## Dmel\CG6569, RE30121p in Drosophila melanogaster

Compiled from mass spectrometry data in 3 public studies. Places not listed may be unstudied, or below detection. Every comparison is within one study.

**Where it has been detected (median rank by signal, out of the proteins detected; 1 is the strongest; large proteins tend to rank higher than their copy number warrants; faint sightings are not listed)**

- testis  no. 1500 of 5700 (1 study)

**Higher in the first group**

- P. entomophila infection (16 h) vs uninfected — dissected guts of adult male Drosophila melanogaster — 2× (n=5)
- P. entomophila infection (16 h) vs uninfected — dissected guts of adult female Drosophila melanogaster — 3.5× (n=5)
- salm knockdown vs wild type — indirect flight muscles of adult Drosophila melanogaster — 5.3× (n=2)

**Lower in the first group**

- P. entomophila infection (6 h) vs uninfected — dissected guts of adult male Drosophila melanogaster — 2.1× (n=5)